Title: Pokeweed mitogen stimulation of bovine blood mononuclear cells from immune deviant cows

Blood mononuclear cells from cows of an immune deviant phenotype were cultured for 48 h with or without 5 µg/ml pokeweed mitogen. These cows had produced alloantibodies after PregSure BVD vaccination that caused bovine neonatal pancytopenia in their calves. Pokeweed mitogen is a plant lectin that activates T and B cells polyclonally, depending on monocytes. Cytosolic, nuclear and surface fractions were measured and summed per protein.

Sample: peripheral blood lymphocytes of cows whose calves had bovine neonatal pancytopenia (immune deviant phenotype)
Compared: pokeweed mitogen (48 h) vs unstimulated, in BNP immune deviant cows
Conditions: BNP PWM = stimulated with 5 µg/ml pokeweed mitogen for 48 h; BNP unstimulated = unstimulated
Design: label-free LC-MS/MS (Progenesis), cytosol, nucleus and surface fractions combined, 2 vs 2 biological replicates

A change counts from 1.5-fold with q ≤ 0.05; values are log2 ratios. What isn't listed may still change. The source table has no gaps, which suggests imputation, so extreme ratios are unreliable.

Of 1885 proteins compared, 75 were higher and 63 lower in “BNP PWM” than in “BNP unstimulated”.

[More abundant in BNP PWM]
Q9TVB3_BOVIN: +6.7, 2/2 agree; Q3SYV6_BOVIN: +6.5, 2/2 agree; Q2KHW2_BOVIN: +6.4, 2/2 agree; A5PJH6_BOVIN: +5.4, 2/2 agree; A2VE30_BOVIN: +4.9, 2/2 agree; SLC1A5 (Neutral amino acid transporter B(0)): +4.5, 2/2 agree; AATF (HGNC Symbol): +4.4, 2/2 agree; CBS (EntrezGene): +4.3, 2/2 agree; B0LSH3_BOVIN: +4.0, 2/2 agree; MDN1 (HGNC Symbol): +3.8, 2/2 agree; TNFRSF18 (HGNC Symbol): +3.8, 2/2 agree; SATT_BOVIN (UniProtKB/Swiss-Prot): +3.8, 2/2 agree; UHRF1 (E3 ubiquitin-protein ligase UHRF1): +3.6, 2/2 agree; Q3ZC83_BOVIN: +3.5, 2/2 agree; Q1RML5_BOVIN: +3.2, 2/2 agree; A6QR28_BOVIN: +3.1, 2/2 agree; ICOS_BOVIN (UniProtKB/Swiss-Prot): +3.0, 2/2 agree; Q08DL0_BOVIN: +2.9, 2/2 agree; F1MVZ6_BOVIN: +2.8, 2/2 agree; Q3ZC60_BOVIN: +2.8, 2/2 agree.
PYCR1 (Pyrroline-5-carboxylate reductase 1, mitochondrial): +2.7, 2/2 agree; E1B794_BOVIN: +2.6, 2/2 agree; TNFSF8 (EntrezGene): +2.6, 2/2 agree; MTDC_BOVIN (UniProtKB/Swiss-Prot): +2.5, 2/2 agree; Q95MQ1_BOVIN: +2.5, 2/2 agree; E1B884_BOVIN: +2.3, 2/2 agree; Q0P5I4_BOVIN: +2.3, 2/2 agree; Q05B94_BOVIN: +2.3, 2/2 agree; MCM2 (HGNC Symbol): +2.3, 2/2 agree; ASNS (Asparagine synthetase [glutamine-hydrolyzing]): +2.3, 2/2 agree; A6H7F8_BOVIN: +2.2, 2/2 agree; NUB1_BOVIN (UniProtKB/Swiss-Prot): +2.2, 2/2 agree; IFI44 (HGNC Symbol): +2.2, 2/2 agree; B2M0T2_BOVIN: +2.2, 2/2 agree; PPA1 (Inorganic pyrophosphatase): +2.2, 2/2 agree; ALCAM (EntrezGene): +2.1, 2/2 agree; MCM7 (DNA replication licensing factor MCM7): +2.1, 2/2 agree; A5D7A2_BOVIN: +2.1, 2/2 agree; MCM6 (EntrezGene): +2.1, 2/2 agree; FASN (EntrezGene): +2.1, 2/2 agree.
F1MSF1_BOVIN: +2.1, 2/2 agree; MCM3 (EntrezGene): +2.1, 2/2 agree; ENSBTAP00000049149: +2.0, 2/2 agree; A4IFB8_BOVIN: +2.0, 2/2 agree; A6QLT9_BOVIN: +2.0, 2/2 agree; SERB_BOVIN (UniProtKB/Swiss-Prot): +2.0, 2/2 agree; SEMA4A (EntrezGene): +1.9, 2/2 agree; HMGCS1 (HGNC Symbol): +1.9, 2/2 agree; WARS1 (Tryptophan--tRNA ligase, cytoplasmic): +1.9, 2/2 agree; ENSBTAP00000019785: +1.9, 2/2 agree; A4FV23_BOVIN: +1.8, 2/2 agree; NAT10 (EntrezGene): +1.8, 2/2 agree; MOV10_BOVIN (UniProtKB/Swiss-Prot): +1.7, 2/2 agree; GLYM_BOVIN (UniProtKB/Swiss-Prot): +1.7, 2/2 agree; CDK1 (Cyclin-dependent kinase 1): +1.7, 2/2 agree; ICAM1 (EntrezGene): +1.7, 2/2 agree; Q7M2S2_BOVIN: +1.7, 2/2 agree; F1MDS3_BOVIN: +1.6, 2/2 agree; ENSBTAP00000023500: +1.5, 2/2 agree; STAT3 (EntrezGene): +1.5, 2/2 agree.
TNR6_BOVIN (UniProtKB/Swiss-Prot): +1.5, 2/2 agree; NOP2 (EntrezGene): +1.4, 2/2 agree; LRPPRC (HGNC Symbol): +1.4, 2/2 agree; A7MBC5_BOVIN: +1.4, 2/2 agree; EIF4G1 (HGNC Symbol): +1.3, 2/2 agree; RPL3L (Large ribosomal subunit protein uL3-like): +1.3, 2/2 agree; TFRC (HGNC Symbol): +1.3, 2/2 agree; TARS1 (Threonine--tRNA ligase 1, cytoplasmic): +1.3, 2/2 agree; Q3ZBX0_BOVIN: +1.2, 2/2 agree; HSPH1 (Heat shock protein 105 kDa): +1.2, 2/2 agree; A4FUD0_BOVIN: +1.1, 2/2 agree; Q3B7N3_BOVIN: +1.1, 2/2 agree; RL27A_BOVIN (UniProtKB/Swiss-Prot): +1.1, 2/2 agree; YARS (EntrezGene): +1.0, 2/2 agree; PHGDH (EntrezGene): +1.0, 2/2 agree.

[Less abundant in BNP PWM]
Q9MZT0_BOVIN: -5.3, 2/2 agree; S10AC_BOVIN (UniProtKB/Swiss-Prot): -4.1, 2/2 agree; HNMT (Histamine N-methyltransferase): -3.4, 2/2 agree; C163A_BOVIN (UniProtKB/Swiss-Prot): -3.3, 2/2 agree; Q673L2_BOVIN: -3.3, 2/2 agree; EHD4 (HGNC Symbol): -3.2, 2/2 agree; ASGL1_BOVIN (UniProtKB/Swiss-Prot): -3.2, 2/2 agree; LGMN (EntrezGene): -3.1, 2/2 agree; F1N529_BOVIN: -3.0, 2/2 agree.
FAM129B (HGNC Symbol): -2.9, 2/2 agree; RIDA (2-iminobutanoate/2-iminopropanoate deaminase): -2.8, 2/2 agree; SULT1A1 (Sulfotransferase 1A1): -2.8, 2/2 agree; XDH (EntrezGene): -2.8, 2/2 agree; CATH_BOVIN (UniProtKB/Swiss-Prot): -2.7, 2/2 agree; PLD3 (5'-3' exonuclease PLD3): -2.7, 2/2 agree; HMOX1_BOVIN (UniProtKB/Swiss-Prot): -2.7, 2/2 agree; F13A_BOVIN (UniProtKB/Swiss-Prot): -2.6, 2/2 agree; MMP9 (Matrix metalloproteinase-9): -2.6, 2/2 agree.
DFNA5 (HGNC Symbol): -2.5, 2/2 agree; CATS_BOVIN (UniProtKB/Swiss-Prot): -2.5, 2/2 agree; F1MLK0_BOVIN: -2.5, 2/2 agree; CTSB (Cathepsin B): -2.4, 2/2 agree; PDXK (Pyridoxal kinase): -2.4, 2/2 agree; ENSBTAP00000051181: -2.4, 2/2 agree; PLIN2 (EntrezGene): -2.4, 2/2 agree; PLBD1 (Phospholipase B-like 1): -2.3, 2/2 agree; A6QPC6_BOVIN: -2.2, 2/2 agree.
GBA (EntrezGene): -2.2, 2/2 agree; A2VE93_BOVIN: -2.2, 2/2 agree; F1MMR6_BOVIN: -2.1, 2/2 agree; GSN (EntrezGene): -2.0, 2/2 agree; E1BCS3_BOVIN: -2.0, 2/2 agree; A6QNL0_BOVIN: -1.9, 2/2 agree; PYCARD (EntrezGene): -1.9, 2/2 agree; CAPG (Macrophage-capping protein): -1.9, 2/2 agree; ACO1 (EntrezGene): -1.9, 2/2 agree.
Q2TA22_BOVIN: -1.9, 2/2 agree; THBS1 (EntrezGene): -1.8, 2/2 agree; CNDP2_BOVIN (UniProtKB/Swiss-Prot): -1.7, 2/2 agree; B7TYH9_BOVIN: -1.7, 2/2 agree; F1N455_BOVIN: -1.7, 2/2 agree; CYBB (NADPH oxidase 2): -1.7, 2/2 agree; Q5E9E0_BOVIN: -1.6, 2/2 agree; S100A9 (EntrezGene): -1.6, 2/2 agree; F1N650_BOVIN: -1.5, 2/2 agree.
ASXL3 (HGNC Symbol): -1.5, 2/2 agree; A4IFU2_BOVIN: -1.5, 2/2 agree; Q3ZCI4_BOVIN: -1.5, 2/2 agree; PLAUR (Urokinase plasminogen activator surface receptor): -1.5, 2/2 agree; HMGB2 (High mobility group protein B2): -1.5, 2/2 agree; F1MWQ2_BOVIN: -1.4, 2/2 agree; TAGLN2 (Transgelin-2): -1.4, 2/2 agree; Q1RMM9_BOVIN: -1.4, 2/2 agree; PYGL_BOVIN (UniProtKB/Swiss-Prot): -1.4, 2/2 agree.
Q58DR3_BOVIN: -1.3, 2/2 agree; PGAM1 (Phosphoglycerate mutase 1): -1.3, 2/2 agree; HMGB1 (High mobility group protein B1): -1.2, 2/2 agree; GMFG (Glia maturation factor gamma): -1.2, 2/2 agree; PRDX5 (Peroxiredoxin-5, mitochondrial): -1.1, 2/2 agree; HS71A_BOVIN (UniProtKB/Swiss-Prot): -1.1, 2/2 agree; AHNAK (HGNC Symbol): -1.1, 2/2 agree; F1MMK2_BOVIN: -1.0, 2/2 agree; HP1BP3 (Heterochromatin protein 1-binding protein 3): -1.0, 2/2 agree.

Stimulation raises proteins of amino acid uptake and one-carbon or proline metabolism (SLC1A5, SLC1A4, CBS, PYCR1, MTHFD2) and of DNA replication (MCM2, UHRF1). It also raises T-cell activation receptors and ligands such as ICOS, GITR (TNFRSF18), CD30 ligand (TNFSF8) and ICAM1, consistent with blast formation. The proteins that fall are largely monocyte and macrophage or lysosomal ones (CD163, S100A12, cathepsins B, S and H, legumain, HMOX1, MMP9), which may partly reflect expanding lymphoblasts diluting monocytes rather than regulation within each cell.